Sugars, polyols and small organic acids in blood plasma of adults with chronic kidney disease (MDRD study), HILIC negative-mode LC-MS

Adults with chronic kidney disease enrolled in the Modification of Diet in Renal Disease (MDRD) trial provided these plasma samples. This analysis used hydrophilic interaction chromatography with negative ion detection, which retains very polar compounds such as sugars, sugar alcohols and small carboxylic acids that reversed-phase columns do not hold.

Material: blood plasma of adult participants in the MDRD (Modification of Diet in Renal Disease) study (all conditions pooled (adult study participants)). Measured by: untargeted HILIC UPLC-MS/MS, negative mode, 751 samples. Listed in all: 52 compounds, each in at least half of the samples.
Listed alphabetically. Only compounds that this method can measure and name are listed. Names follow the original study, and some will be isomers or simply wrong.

2,3-Dihydroxyisovaleric acid
2-Hydroxybutyric acid or 2-Hydroxyisobutyric acid
2-Hydroxyglutaric acid
2-Oxoglutaric acid
3-Hydroxy-3-methylglutaric acid
3-Hydroxybutyric acid
3-Hydroxyisobutyric acid
3-Methyladipic acid
3-Methylglutaconic acid
5-Acetylamino-6-amino-3-methyluracil
5-Acetylamino-6-formylamino-3-methyluracil
Adipic acid
Allantoin
Arabitol or Xylitol
Arabonic acid or Xylonic acid
chiro-Inositol
Citraconic acid or Glutaconic acid
Dihydroorotic acid
Erythritol
Erythronic acid (tentative)
Ethylmalonic acid
Fructose
Fumaric acid
Glucose
Glucuronic acid
Glutaric acid
Glyceric acid
Gulonic acid (tentative)
Maleic acid
Malonic acid
Maltose
Mannitol or Sorbitol
Mannose
Methylsuccinic acid
myo-Inositol
N-Acetylaspartic acid
N-Acetylglutamic acid
Orotic acid
Orotidine
PI 16:0/18:1 (tentative)
PI 16:0/18:2
PI 16:0/20:4 (tentative)
PI 18:0/18:2
PI 18:0/20:4
Pimelic acid
Quinic acid
Quinolinic acid
Ribonic acid
Ribose
Sucrose
Threonic acid
Xanthine

Central carbon metabolites such as glucose, fructose, mannose, 2-oxoglutaric, fumaric and 3-hydroxybutyric acids are detected, together with polyols such as myo-inositol, chiro-inositol, erythritol and arabitol or xylitol, some of which accumulate when kidney function falls. Purine breakdown products xanthine and allantoin, and caffeine-derived uracil metabolites, are also detected.